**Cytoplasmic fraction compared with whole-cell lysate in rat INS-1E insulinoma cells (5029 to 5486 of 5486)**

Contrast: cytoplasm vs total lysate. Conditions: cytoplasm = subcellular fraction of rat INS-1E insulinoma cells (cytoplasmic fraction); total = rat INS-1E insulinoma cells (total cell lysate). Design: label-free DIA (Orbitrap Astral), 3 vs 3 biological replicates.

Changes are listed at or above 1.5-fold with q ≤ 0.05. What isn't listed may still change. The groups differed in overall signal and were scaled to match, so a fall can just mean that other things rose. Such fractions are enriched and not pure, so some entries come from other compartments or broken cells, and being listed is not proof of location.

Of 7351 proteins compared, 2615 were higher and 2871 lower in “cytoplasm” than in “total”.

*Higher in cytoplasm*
gene	description	factor	same_direction_in
Ephx2	Bifunctional epoxide hydrolase 2	1.6×	3/3
Nsun2	tRNA (cytosine(34)-C(5))-methyltransferase	1.6×	3/3
ENSRNOG00000071147	Potassium channel tetramerization domain containing 21	1.6×	3/3
Traf3ip2	Traf3 interacting protein 2	1.6×	3/3
Fnip2	Folliculin interacting protein 2	1.6×	3/3
Tsnax	Translin-associated protein X	1.6×	3/3
Dstyk	Dual serine/threonine and tyrosine protein kinase	1.6×	3/3
Ranbp10	RAN binding protein 10	1.6×	3/3
Tbpl1	TATA box-binding protein-like 1	1.6×	3/3
Kalrn	Kalirin	1.6×	3/3
Farsb	Phenylalanine--tRNA ligase beta subunit	1.6×	3/3
Lysmd1	LysM and putative peptidoglycan-binding domain-containing protein 1	1.6×	3/3
Aurka	Aurora kinase A	1.6×	3/3
Psmc6	26S proteasome regulatory subunit 10B	1.6×	3/3
Bysl	Bystin	1.6×	3/3
Ufd1	Ubiquitin recognition factor in ER-associated degradation protein 1	1.6×	3/3
Mkrn2os	MKRN2 opposite strand	1.6×	3/3
Prr15l	Proline rich 15-like	1.5×	3/3
Mapk8	Stress-activated protein kinase JNK	1.5×	3/3
Apba3	Amyloid-beta A4 precursor protein-binding family A member 3	1.5×	3/3
Wdr62	WD repeat domain 62	1.5×	3/3
Psmb4	Proteasome subunit beta type-4	1.5×	3/3
Strn	Striatin	1.5×	3/3
Kpnb1	Importin subunit beta-1	1.5×	3/3
Ppp2r5c	Serine/threonine-protein phosphatase 2A 56 kDa regulatory subunit	1.5×	3/3
Relb	RELB proto-oncogene, NF-kB subunit	1.5×	3/3
Ralgapa1	Ral GTPase activating protein catalytic subunit alpha 1	1.5×	3/3
Traf5	TNF receptor-associated factor	1.5×	3/3
Ccne1	G1/S-specific cyclin-E1	1.5×	3/3
Magoh	Protein mago nashi homolog	1.5×	3/3
Prmt2	Protein arginine methyltransferase 2	1.5×	3/3
Mmachc	Cyanocobalamin reductase / alkylcobalamin dealkylase	1.5×	3/3
Dnajc7	DnaJ homolog subfamily C member 7	1.5×	3/3
Eif2d	Eukaryotic translation initiation factor 2D	1.5×	3/3
Klhdc10	Kelch domain-containing protein 10	1.5×	3/3
Tbc1d2b	TBC1 domain family, member 2B	1.5×	3/3
Ppp2r2c	Serine/threonine-protein phosphatase 2A 55 kDa regulatory subunit B gamma isoform	1.5×	3/3
Armh3	Armadillo-like helical domain containing 3	1.5×	3/3
Snap91	Synaptosome associated protein 91	1.5×	3/3
Fam110b	Protein FAM110B	1.5×	3/3
Klhl22	Kelch-like protein 22	1.5×	3/3
Nrbf2	Nuclear receptor binding factor 2	1.5×	3/3
Nedd9	Enhancer of filamentation 1	1.5×	3/3
Parp4	Poly [ADP-ribose] polymerase	1.5×	3/3
Edrf1	Erythroid differentiation regulatory factor 1	1.5×	3/3
Mak	Serine/threonine-protein kinase MAK	1.5×	3/3
Ppie	peptidylprolyl isomerase	1.5×	3/3
Ipmk	Inositol polyphosphate multikinase	1.5×	3/3
Dnajc8	DnaJ homolog subfamily C member 8	1.5×	3/3
Rassf3	Ras association domain-containing protein 3	1.5×	3/3
Prag1	Inactive tyrosine-protein kinase PRAG1	1.5×	3/3
Wrap73	WD repeat containing, antisense to TP73	1.5×	3/3
Ptpdc1	Protein tyrosine phosphatase domain containing 1	1.5×	3/3
Akr1c13	Aldo-keto reductase family 1, member C13	1.5×	3/3
Usp35	ubiquitinyl hydrolase 1	1.5×	3/3
Parva	Alpha-parvin	1.5×	3/3
Dennd5b	DENN domain containing 5B	1.5×	3/3
Eeig1	Estrogen-induced osteoclastogenesis regulator 1	1.5×	3/3
Tbc1d22a	TBC1 domain family, member 22a	1.5×	3/3
Pde4dip	Phosphodiesterase 4D interacting protein	1.5×	3/3
Tut7	RNA uridylyltransferase	1.5×	3/3
Brf1	B-related factor 1	1.5×	3/3
Srgap2	SLIT-ROBO Rho GTPase-activating protein 2	1.5×	3/3
Kcnab3	Voltage-gated potassium channel subunit beta-3	1.5×	3/3
Sec24b	SEC24 homolog B, COPII coat complex component	1.5×	3/3
Sec16a	Protein transport protein sec16	1.5×	3/3
Kpna2	Importin subunit alpha	1.5×	3/3
Tsga10	Testis-specific gene 10 protein	1.5×	3/3
Cep250	Centrosomal protein 250	1.5×	3/3
Iffo1	Intermediate filament family orphan 1	1.5×	3/3
Ak6	Adenylate kinase isoenzyme 6	1.5×	3/3
Ubap1	Ubiquitin-associated protein 1	1.5×	3/3
Tmem102	Transmembrane protein 102	1.5×	3/3
Ndrg2	Protein NDRG2	1.5×	3/3
Dhx58	RNA helicase	1.5×	3/3
Ganc	Glucosidase, alpha	1.5×	3/3
Spc25	Kinetochore protein Spc25	1.5×	3/3
Spast	Spastin	1.5×	3/3
Hspa14	Heat shock 70 kDa protein 14	1.5×	3/3
Ppp2cb	Serine/threonine-protein phosphatase 2A catalytic subunit beta isoform	1.5×	3/3
Rchy1	RING finger and CHY zinc finger domain-containing protein 1	1.5×	3/3
Gdap1l1	Ganglioside-induced differentiation-associated protein 1-like 1	1.5×	3/3
Homer3	Homer protein homolog 3	1.5×	3/3
Lrrc45	Leucine rich repeat containing 45	1.5×	3/3
Atp6v1h	V-type proton ATPase subunit H	1.5×	3/3
Atg2b	Autophagy related 2B	1.5×	3/3
Snx17	Sorting nexin-17	1.5×	3/3
Unc79	Unc-79 homolog, NALCN channel complex subunit	1.5×	3/3
Clvs1	Clavesin-1	1.5×	3/3
Eif1a	Eukaryotic translation initiation factor 4C	1.5×	3/3
Cdk6	cyclin-dependent kinase	1.5×	3/3
Akap9	A-kinase anchoring protein 9	1.5×	3/3
Cdkn1a	Cyclin-dependent kinase inhibitor 1A	1.5×	3/3
Kctd15	Potassium channel tetramerization domain containing 15	1.5×	3/3
Dyrk1b	dual-specificity kinase	1.5×	3/3
Itfg2	Integrin alpha FG-GAP repeat containing 2	1.5×	3/3
Setdb2	Histone-lysine N-methyltransferase SETDB2	1.5×	3/3
Dnaja1	DnaJ homolog subfamily A member 1	1.5×	3/3
Rad51	DNA repair protein RAD51 homolog	1.5×	3/3
Calcoco1	Calcium-binding and coiled-coil domain-containing protein 1	1.5×	3/3
Nif3l1	NIF3-like protein 1	1.5×	3/3

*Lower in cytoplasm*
symbol	protein	factor	same_direction_in
Rpl26	Ribosomal protein L26	1.9×	3/3
Clspn	Claspin	1.8×	3/3
Fgd4	FYVE, RhoGEF and PH domain-containing protein 4	1.8×	3/3
Zbtb11	Zinc finger and BTB domain-containing protein 11	1.8×	3/3
Rims2	Regulating synaptic membrane exocytosis 2	1.8×	3/3
Crebbp	histone acetyltransferase	1.8×	3/3
Rpl13	Large ribosomal subunit protein eL13	1.8×	3/3
Elf2	E74 like ETS transcription factor 2	1.8×	3/3
Zc3hc1	Zc3hc1 protein	1.8×	3/3
Ptp4a2	Protein tyrosine phosphatase type IVA 2	1.8×	3/3
Nufip1	FMR1-interacting protein NUFIP1	1.8×	3/3
Zbtb47	Zinc finger and BTB domain containing 47	1.8×	3/3
Ccser1	Coiled-coil serine-rich protein 1	1.8×	3/3
Smad1	Mothers against decapentaplegic homolog	1.8×	3/3
Abcf2	ATP binding cassette subfamily F member 2	1.8×	3/3
Bcl2l1	Bcl-2-like protein 1	1.8×	3/3
Prr14l	Proline rich 14-like	1.8×	3/3
Msh3	DNA mismatch repair protein	1.8×	3/3
Epb41l2	Erythrocyte membrane protein band 4.1-like 2	1.8×	3/3
Ddx39a	ATP-dependent RNA helicase DDX39A	1.8×	3/3
Taf12	Transcription initiation factor TFIID subunit 12	1.8×	3/3
Rc3h2	RING-type E3 ubiquitin transferase	1.8×	3/3
Hmmr	Hyaluronan-mediated motility receptor	1.8×	3/3
Rps25	Small ribosomal subunit protein eS25	1.8×	3/3
Cdk10	Cyclin-dependent kinase 10	1.8×	3/3
Rfx3	Transcription factor RFX3	1.8×	3/3
Aggf1	Angiogenic factor with G patch and FHA domains 1	1.8×	3/3
Polq	DNA polymerase theta	1.8×	3/3
Herc2	E3 ubiquitin-protein ligase HERC2	1.8×	3/3
Znf260	Zinc finger protein 260	1.8×	2/2
Prrc2c	Proline-rich coiled-coil 2C	1.8×	3/3
Pabpc1l	Poly(A) binding protein, cytoplasmic 1-like	1.8×	2/2
Pole	DNA polymerase epsilon catalytic subunit	1.8×	3/3
Gse1	Gse1 coiled-coil protein	1.8×	3/3
Cdpf1	Cysteine-rich DPF motif domain-containing protein 1	1.8×	3/3
Ubtd2	Ubiquitin domain containing 2	1.8×	3/3
Rad54b	RAD54 homolog B	1.8×	2/2
Med13l	Mediator of RNA polymerase II transcription subunit 13	1.8×	3/3
Tent5a	polynucleotide adenylyltransferase	1.8×	3/3
Trmt1l	tRNA (guanine(27)-N(2))-dimethyltransferase	1.8×	3/3
Fahd1	Oxaloacetate tautomerase FAHD1, mitochondrial	1.8×	3/3
Fam204a	Family with sequence similarity 204, member A	1.8×	3/3
Nup88	Nuclear pore complex protein Nup88	1.8×	3/3
Manea	Glycoprotein endo-alpha-1,2-mannosidase	1.8×	3/3
Trim5	Tripartite motif-containing 5	1.8×	3/3
ENSRNOG00000063280	Small ribosomal subunit protein uS5 C-terminal domain-containing protein	1.8×	3/3
Stmn3	Stathmin	1.8×	3/3
Rpl35	Large ribosomal subunit protein uL29	1.8×	3/3
Cep120	Centrosomal protein of 120 kDa	1.8×	3/3
Cask	Calcium/calmodulin dependent serine protein kinase	1.8×	3/3
Rpl27	Large ribosomal subunit protein eL27	1.8×	3/3
Polr2e	DNA-directed RNA polymerases I, II, and III subunit RPABC1	1.8×	3/3
Drg1	Developmentally-regulated GTP-binding protein 1	1.8×	3/3
Rps27l	Small ribosomal subunit protein eS27-like	1.8×	3/3
Rbm22	Pre-mRNA-splicing factor RBM22	1.8×	3/3
Ccdc12	Coiled-coil domain containing 12	1.8×	3/3
Patj	InaD-like protein	1.8×	3/3
Nos1ap	Carboxyl-terminal PDZ ligand of neuronal nitric oxide synthase protein	1.8×	2/2
Basp1	Brain abundant, membrane attached signal protein 1	1.8×	3/3
Slc32a1	Vesicular inhibitory amino acid transporter	1.8×	2/2
Senp6	Sentrin-specific protease 6	1.8×	3/3
Ercc1	ERCC excision repair 1, endonuclease non-catalytic subunit	1.8×	3/3
Ddx41	RNA helicase	1.8×	3/3
Pole2	DNA polymerase epsilon subunit	1.8×	3/3
Hmga1	High mobility group protein HMG-I/HMG-Y	1.8×	3/3
Rps23	Small ribosomal subunit protein uS12	1.8×	3/3
Spock3	SPARC/osteonectin, cwcv and kazal like domains proteoglycan 3	1.8×	2/2
Ctnnd2	Catenin delta 2	1.8×	3/3
Ubp1	Upstream-binding protein 1	1.8×	3/3
Fam120b	Family with sequence similarity 120 member B	1.8×	3/3
Vps35	Vacuolar protein sorting-associated protein 35	1.8×	3/3
Tceanc2	Transcription elongation factor A N-terminal and central domain-containing protein 2	1.8×	3/3
Gak	Cyclin-G-associated kinase	1.8×	3/3
Tjp3	Tight junction protein 3	1.8×	3/3
Tedc2	Tubulin epsilon and delta complex 2	1.8×	2/2
Tbc1d12	TBC1 domain family member 12	1.8×	3/3
Ube2i	SUMO-conjugating enzyme UBC9	1.8×	3/3
Usp46	Ubiquitin carboxyl-terminal hydrolase 46	1.8×	3/3
Zfp451	Zinc finger protein 451	1.8×	3/3
Frmd8	FERM domain-containing protein 8	1.8×	3/3
Snx16	Sorting nexin-16	1.8×	3/3
Prkab2	Protein kinase AMP-activated non-catalytic subunit beta 2	1.8×	3/3
Atf7ip	Activating transcription factor 7 interacting protein	1.8×	3/3
Pum1	Pumilio homolog 1	1.8×	3/3
Pcbp4	Poly(rC) binding protein 4	1.8×	3/3
C9orf72	Guanine nucleotide exchange factor C9orf72 homolog	1.8×	3/3
Znf414	Zinc finger protein 414	1.8×	3/3
Ppp1r35	Protein phosphatase 1, regulatory subunit 35	1.8×	2/2
Zfyve21	Zinc finger FYVE domain-containing protein 21	1.7×	3/3
Parn	Poly(A)-specific ribonuclease PARN	1.7×	3/3
Dcaf13	DDB1- and CUL4-associated factor 13	1.7×	3/3
Fam91a1	Fam91a1 protein	1.7×	3/3
Recql5	ATP-dependent DNA helicase Q5	1.7×	2/2
Wdr11	WD repeat domain 11	1.7×	3/3
Rpl38	Large ribosomal subunit protein eL38	1.7×	3/3
Wwp2	E3 ubiquitin-protein ligase	1.7×	3/3
Vps26b	VPS26 retromer complex component B	1.7×	3/3
Top1mt	DNA topoisomerase I, mitochondrial	1.7×	3/3
Zfp280b	Zinc finger protein 280B	1.7×	3/3
Ppp4r3a	SMEK homolog 1	1.7×	3/3
Rps2-ps42	Small ribosomal subunit protein uS5	1.7×	3/3
Prr14	Proline rich 14	1.7×	3/3
Ap1s1	AP complex subunit sigma	1.7×	3/3
Rtel1	Regulator of telomere elongation helicase 1	1.7×	3/3
Mphosph6	M phase phosphoprotein 6	1.7×	3/3
Fau	Small ribosomal subunit protein eS30	1.7×	3/3
Atf7	Cyclic AMP-dependent transcription factor ATF-7	1.7×	3/3
Eapp	E2F-associated phosphoprotein	1.7×	3/3
Luzp1	Leucine zipper protein 1	1.7×	3/3
Cbx1	Chromobox 1	1.7×	3/3
Scyl3	SCY1 like pseudokinase 3	1.7×	3/3
Nhsl1	NHS-like 1	1.7×	3/3
Ppil3	Peptidyl-prolyl cis-trans isomerase-like 3	1.7×	3/3
Apbb2	Amyloid beta precursor protein binding family B member 2	1.7×	3/3
Bcl7a	B-cell CLL/lymphoma 7 protein family member A	1.7×	3/3
Cpeb3	Cytoplasmic polyadenylation element binding protein 3	1.7×	3/3
Nefm	Neurofilament medium polypeptide	1.7×	3/3
Usp22	Ubiquitin carboxyl-terminal hydrolase	1.7×	3/3
Ep300	histone acetyltransferase	1.7×	3/3
Rpp38	Ribonuclease P/MRP subunit p38	1.7×	3/3
Tet3	Methylcytosine dioxygenase TET	1.7×	3/3
Commd8	COMM domain containing 8	1.7×	3/3
Zkscan1	Zinc finger protein with KRAB and SCAN domains 1	1.7×	3/3
Zranb3	Zinc finger RANBP2-type containing 3	1.7×	3/3
Gfod1	Gfo/Idh/MocA-like oxidoreductase domain containing 1	1.7×	3/3
Secisbp2	Selenocysteine insertion sequence-binding protein 2	1.7×	3/3
Ssbp2	Single-stranded DNA binding protein 2	1.7×	3/3
Ss18	SS18 subunit of BAF chromatin remodeling complex	1.7×	3/3
Tial1	Nucleolysin TIAR	1.7×	3/3
Lzts2	Leucine zipper putative tumor suppressor 2	1.7×	2/2
Rps8	Small ribosomal subunit protein eS8	1.7×	3/3
Arhgap22	Rho GTPase activating protein 22	1.7×	3/3
Atg9a	Autophagy-related protein 9A	1.7×	3/3
Rpp25l	Ribonuclease P protein subunit p25-like protein	1.7×	3/3
Cpeb2	Cytoplasmic polyadenylation element binding protein 2	1.7×	3/3
Rnf112	RING finger protein 112	1.7×	3/3
Trappc14	Trafficking protein particle complex subunit 14	1.7×	3/3
Cdk9	Cyclin-dependent kinase 9	1.7×	3/3
Rps10	Small ribosomal subunit protein eS10	1.7×	3/3
Cep85l	Centrosomal protein 85-like	1.7×	3/3
C5h9orf85	Uncharacterized protein	1.7×	3/3
Srpk1	SRSF protein kinase 1	1.7×	3/3
Hycc2	Hyccin PI4KA lipid kinase complex subunit 2	1.7×	3/3
Commd7	COMM domain containing 7	1.7×	3/3
Rps9	Small ribosomal subunit protein uS4	1.7×	3/3
Rpl23	Large ribosomal subunit protein uL14	1.7×	3/3
Rab14	Ras-related protein Rab-14	1.7×	3/3
Ddx20	Probable ATP-dependent RNA helicase DDX20	1.7×	3/3
Sanbr	SANT and BTB domain regulator of class switch recombination	1.7×	3/3
Rnf168	E3 ubiquitin-protein ligase RNF168	1.7×	3/3
Senp7	SUMO specific peptidase 7	1.7×	3/3
Chaf1b	Chromatin assembly factor 1 subunit B	1.7×	3/3
Wdr59	WD repeat domain 59	1.7×	3/3
Gon4l	GON-4-like protein	1.7×	3/3
Erich1	Glutamate-rich 1	1.7×	3/3
Ncor2	Nuclear receptor co-repressor 2	1.7×	3/3
Nusap1	Nucleolar and spindle associated protein 1	1.7×	3/3
Trps1	Transcriptional repressor GATA binding 1	1.7×	2/2
Ssx2ip	Afadin- and alpha-actinin-binding protein	1.7×	3/3
Tbl1x	TBL1X/Y related 1	1.7×	3/3
Cdc20	Cell division cycle protein 20 homolog	1.7×	3/3
Cdk17	Cyclin-dependent kinase 17	1.7×	3/3
Mtcl1	Microtubule crosslinking factor 1	1.7×	3/3
Firrm	FIGNL1-interacting regulator of recombination and mitosis	1.7×	3/3
Syncrip	Heterogeneous nuclear ribonucleoprotein Q	1.7×	3/3
Rab13	Ras-related protein Rab-13	1.7×	3/3
Znf467	Zinc finger protein 467	1.7×	3/3
Usp43	ubiquitinyl hydrolase 1	1.7×	3/3
Pqbp1	Polyglutamine-binding protein 1	1.7×	3/3
Dhx57	RNA helicase	1.7×	3/3
Homer2	Homer protein homolog 2	1.7×	3/3
Rufy1	RUN and FYVE domain-containing protein 1	1.7×	3/3
Cenpf	Centromere protein F	1.7×	3/3
Cdk8	Cyclin-dependent kinase 8	1.7×	3/3
Kdm4c	[histone H3]-trimethyl-L-lysine(9) demethylase	1.7×	3/3
Rnaseh1	Ribonuclease H1	1.7×	3/3
Plekha5	Pleckstrin homology domain containing A5	1.7×	3/3
Atr	Serine/threonine-protein kinase ATR	1.7×	3/3
Edc4	Enhancer of mRNA-decapping protein 4	1.7×	3/3
Hrob	Homologous recombination OB-fold protein	1.7×	3/3
Mid2	RING-type E3 ubiquitin transferase	1.7×	3/3
Birc5	Baculoviral IAP repeat-containing protein 5	1.7×	3/3
Slx9	SLX9 ribosome biogenesis factor	1.7×	3/3
Rpl28l4	Large ribosomal subunit protein eL28	1.7×	3/3
Homer1	Homer protein homolog 1	1.7×	3/3
Eif2ak4	eIF-2-alpha kinase GCN2	1.7×	3/3
Mark4	MAP/microtubule affinity-regulating kinase 4	1.7×	3/3
Prpf31	U4/U6 small nuclear ribonucleoprotein Prp31	1.7×	3/3
Tbp	TATA box binding protein	1.7×	3/3
Pex1	Peroxisomal ATPase PEX1	1.7×	3/3
Cit	Citron rho-interacting kinase	1.7×	3/3
Zfr2	Zinc finger RNA binding protein 2	1.7×	3/3
Wrnip1	ATPase WRNIP1	1.7×	3/3
Eps15l1	Epidermal growth factor receptor substrate 15-like 1	1.7×	3/3
Usp29	Ubiquitin carboxyl-terminal hydrolase	1.7×	3/3
Mib2	E3 ubiquitin-protein ligase MIB2	1.7×	3/3
Rps18	Small ribosomal subunit protein uS13	1.7×	3/3
Rab11fip3	Rab11 family-interacting protein 3	1.7×	3/3
Rps3	Small ribosomal subunit protein uS3	1.7×	3/3
Gnb5	Guanine nucleotide-binding protein subunit beta-5	1.7×	3/3
Dclk2	Serine/threonine-protein kinase DCLK2	1.7×	3/3
Zfp579	Zinc finger protein 579	1.7×	3/3
Jak2	Tyrosine-protein kinase JAK2	1.7×	3/3
Znf692	Zinc finger protein 692	1.6×	3/3
Rfc5	Replication factor C subunit 5	1.6×	3/3
Celf5	CUGBP, Elav-like family member 5	1.6×	3/3
Tedc1	Tubulin epsilon and delta complex 1	1.6×	3/3
Taf6l	TAF6-like RNA polymerase II p300/CBP-associated factor-associated factor 65 kDa subunit 6L	1.6×	3/3
Ttk	Ttk protein kinase	1.6×	3/3
Rab11fip4	Rab11 family-interacting protein 4	1.6×	3/3
Med23	Mediator of RNA polymerase II transcription subunit 23	1.6×	3/3
Trim41	Tripartite motif-containing 41	1.6×	3/3
Zfp26	Zinc finger protein 26	1.6×	3/3
Eif4e2	Cholinergic receptor nicotinic gamma subunit	1.6×	3/3
Arhgap24	Rho GTPase-activating protein 24	1.6×	3/3
Lmo3	LIM domain only protein 3	1.6×	3/3
Usp54	Ubiquitin carboxyl-terminal hydrolase 54	1.6×	3/3
Nhsl2	NHS-like protein 2	1.6×	3/3
Fam120a	Family with sequence similarity 120 member A	1.6×	3/3
Rassf8	Ras association domain family member 8	1.6×	3/3
Copz2	Coatomer subunit zeta	1.6×	3/3
Kdm3b	Lysine-specific demethylase	1.6×	3/3
Fis1	Mitochondrial fission 1 protein	1.6×	3/3
Nrip3	Nuclear receptor interacting protein 3	1.6×	3/3
Prdm8	PR/SET domain 8	1.6×	3/3
Mctp1	Multiple C2 and transmembrane domain-containing protein 1	1.6×	3/3
Bspry	B box and SPRY domain-containing protein	1.6×	2/2
Zfp91	E3 ubiquitin-protein ligase ZFP91	1.6×	3/3
Zfp54	Zinc finger protein 54	1.6×	3/3
Ino80c	INO80 complex subunit C	1.6×	3/3
Tnk2	Activated CDC42 kinase 1	1.6×	3/3
Ythdf2	YTH domain-containing family protein	1.6×	3/3
Kiaa0232	KIAA0232 homolog	1.6×	3/3
Morf4l2	Mortality factor 4-like protein 2	1.6×	3/3
Nmnat3	Nicotinamide-nucleotide adenylyltransferase	1.6×	3/3
Lamtor5	Ragulator complex protein LAMTOR5	1.6×	3/3
Eml5	EMAP like 5	1.6×	3/3
Nova2	NOVA alternative splicing regulator 2	1.6×	3/3
Tanc2	Tetratricopeptide repeat, ankyrin repeat and coiled-coil containing 2	1.6×	3/3
Trip11	Thyroid hormone receptor interactor 11	1.6×	3/3
Rfc2	Replication factor C subunit 2	1.6×	3/3
Upf3b	UPF3B, regulator of nonsense mediated mRNA decay	1.6×	3/3
Kdm5b	Lysine-specific demethylase 5B	1.6×	3/3
Tprn	Taperin	1.6×	3/3
Rps20l3	Small ribosomal subunit protein uS10	1.6×	3/3
Cbx3	Chromobox 3	1.6×	3/3
Jrk	Jrk helix-turn-helix protein	1.6×	3/3
Terf2ip	Telomeric repeat-binding factor 2-interacting protein 1	1.6×	3/3
Odf2	Outer dense fiber protein 2	1.6×	3/3
Bop1	Ribosome biogenesis protein BOP1	1.6×	3/3
Parp9	Poly (ADP-ribose) polymerase family, member 9	1.6×	3/3
Ptov1	Prostate tumor-overexpressed gene 1 protein homolog	1.6×	3/3
Mpnd	MPN domain-containing protein	1.6×	3/3
Unk	Unk zinc finger	1.6×	3/3
Tfcp2	Transcription factor CP2	1.6×	3/3
Prpf18	Pre-mRNA-splicing factor 18	1.6×	3/3
Celf6	CUGBP, Elav-like family member 6	1.6×	2/2
Dtx3l	E3 ubiquitin-protein ligase	1.6×	3/3
Pkp2	Plakophilin-2	1.6×	3/3
Fance	FA complementation group E	1.6×	3/3
Med18	Mediator of RNA polymerase II transcription subunit 18	1.6×	3/3
Fanca	FA complementation group A	1.6×	3/3
Ncbp2	Nuclear cap-binding protein subunit 2	1.6×	3/3
Akap7	A-kinase anchor protein 7 isoforms delta and gamma	1.6×	3/3
Ncbp1	Nuclear cap-binding protein subunit 1	1.6×	3/3
Zfp629	Zinc finger protein 629	1.6×	3/3
Rab27a	Ras-related protein Rab-27A	1.6×	3/3
Rps15a-ps9	Small ribosomal subunit protein uS8	1.6×	3/3
Nr1d2	Nuclear receptor subfamily 1 group D member 2	1.6×	3/3
Yju2b	Probable splicing factor YJU2B	1.6×	3/3
Lrrc49	Leucine-rich repeat-containing protein 49	1.6×	3/3
Prrc2b	Proline-rich coiled-coil 2B	1.6×	3/3
Rpl17	Large ribosomal subunit protein uL22	1.6×	3/3
LOC134482856	U2AF homology motif kinase 1l1	1.6×	3/3
Actl6a	Actin-like protein 6A	1.6×	3/3
Plekha7	Pleckstrin homology domain containing A7	1.6×	3/3
Exosc8	Ribosomal RNA-processing protein 43	1.6×	3/3
Far2	Fatty acyl-CoA reductase	1.6×	2/2
Mbnl2	Muscleblind-like splicing regulator 2	1.6×	3/3
Exosc1	Exosome complex component CSL4	1.6×	3/3
Trim46	Tripartite motif-containing protein 46	1.6×	3/3
Kdm5a	[histone H3]-trimethyl-L-lysine(4) demethylase	1.6×	3/3
Cnksr2	Connector enhancer of kinase suppressor of Ras 2	1.6×	3/3
Sar1a	small monomeric GTPase	1.6×	3/3
Smcr8	SMCR8-C9orf72 complex subunit	1.6×	3/3
Grk5	G protein-coupled receptor kinase	1.6×	3/3
Znhit6	Box C/D snoRNA protein 1	1.6×	3/3
Snapc2	snRNA-activating protein complex subunit 2	1.6×	2/2
Zfp950l4	Zinc finger protein 950 like 4	1.6×	3/3
Fam219a	Family with sequence similarity 219, member A	1.6×	3/3
Pcnt	Pericentrin	1.6×	3/3
Msh2	DNA mismatch repair protein	1.6×	3/3
Ercc4	DNA repair endonuclease XPF	1.6×	3/3
Dym	Dymeclin	1.6×	3/3
Actr6	Actin related protein 6	1.6×	3/3
Dennd4b	DENN domain containing 4B	1.6×	3/3
Rbl2	Retinoblastoma-like protein 2	1.6×	3/3
Dzip3	RING-type E3 ubiquitin transferase	1.6×	3/3
Uaca	Uveal autoantigen with coiled-coil domains and ankyrin repeats	1.6×	3/3
Eftud2	116 kDa U5 small nuclear ribonucleoprotein component	1.6×	3/3
Cenpe	Centromere-associated protein E	1.5×	3/3
Zfp92	ZFP92 zinc finger protein	1.5×	3/3
Pold4	DNA polymerase delta 4, accessory subunit	1.5×	3/3
Rbm48	RNA-binding protein 48	1.5×	3/3
Bicdl1	BICD family like cargo adaptor 1	1.5×	3/3
Eno2	Gamma-enolase	1.5×	3/3
Eif2ak2	Interferon-induced, double-stranded RNA-activated protein kinase	1.5×	3/3
Fth1	Ferritin heavy chain	1.5×	3/3
Lsm8	U6 snRNA-associated Sm-like protein LSm8	1.5×	3/3
Invs	Inversin	1.5×	3/3
Mtbp	MDM2 binding protein	1.5×	3/3
Stxbp5l	Syntaxin binding protein 5L	1.5×	3/3
Il17ra	Interleukin 17 receptor A	1.5×	2/2
Specc1	Sperm antigen with calponin homology and coiled-coil domains 1	1.5×	3/3
Lrch2	Leucine rich repeats and calponin homology domain containing 2	1.5×	3/3
Baiap2	BAR/IMD domain-containing adapter protein 2	1.5×	3/3
Ddx1	ATP-dependent RNA helicase DDX1	1.5×	3/3
C2cd3	C2 domain-containing protein 3	1.5×	3/3
Slain1	SLAIN motif family, member 1	1.5×	3/3
Traf3ip1	TRAF3-interacting protein 1	1.5×	3/3
Snrnp200	U5 small nuclear ribonucleoprotein 200 kDa helicase	1.5×	3/3
Gen1	GEN1 Holliday junction 5' flap endonuclease	1.5×	3/3
Wdr35	WD repeat-containing protein 35	1.5×	3/3
Derpc	Decreased expression in renal and prostate cancer protein	1.5×	3/3
Helq	Helicase POLQ-like	1.5×	3/3
Fam98b	Family with sequence similarity 98, member B	1.5×	3/3
Rab7a	Ras-related protein Rab-7a	1.5×	3/3
Taf8	Transcription initiation factor TFIID subunit 8	1.5×	3/3
Pdzd11	PDZ domain containing 11	1.5×	3/3
Ablim3	Actin binding LIM protein family, member 3	1.5×	2/2
Pcm1	Pericentriolar material 1	1.5×	3/3
Ptpn13	Tyrosine-protein phosphatase non-receptor type 13	1.5×	3/3
Fam32a	Protein FAM32A	1.5×	3/3
C9h6orf132	Similar to human chromosome 6 open reading frame 132	1.5×	3/3
Mkrn1	RING-type E3 ubiquitin transferase	1.5×	3/3
Tspyl1	TSPY-like 1	1.5×	3/3
Cdk18	Cyclin-dependent kinase 18	1.5×	3/3
Utp15	U3 small nucleolar RNA-associated protein 15 homolog	1.5×	3/3
Arhgef11	Rho guanine nucleotide exchange factor 11	1.5×	3/3
Camkv	CaM kinase-like vesicle-associated protein	1.5×	3/3
Med30	Mediator of RNA polymerase II transcription subunit 30	1.5×	3/3
Xpo4	Exportin-4	1.5×	3/3
Med20	Mediator of RNA polymerase II transcription subunit 20	1.5×	3/3
Smg1	Serine/threonine-protein kinase SMG1	1.5×	3/3
Rpsa	Small ribosomal subunit protein uS2	1.5×	3/3
Fancb	FA complementation group B	1.5×	3/3
Prkrip1	PRKR interacting protein 1	1.5×	3/3
Ppp4r3b	Protein phosphatase 4, regulatory subunit 3B	1.5×	3/3
Znf143	Zinc finger protein 143	1.5×	3/3
Gcfc2	GC-rich sequence DNA-binding factor 2	1.5×	3/3
Fancm	RNA helicase	1.5×	2/2
Nphp4	Nephrocystin 4	1.5×	3/3
Ubr5	E3 ubiquitin-protein ligase UBR5	1.5×	3/3
Nfx1	Transcriptional repressor NF-X1	1.5×	3/3
Nup214	Nucleoporin 214	1.5×	3/3
Riox2	Ribosomal oxygenase 2	1.5×	3/3
Fam168a	Family with sequence similarity 168, member A	1.5×	3/3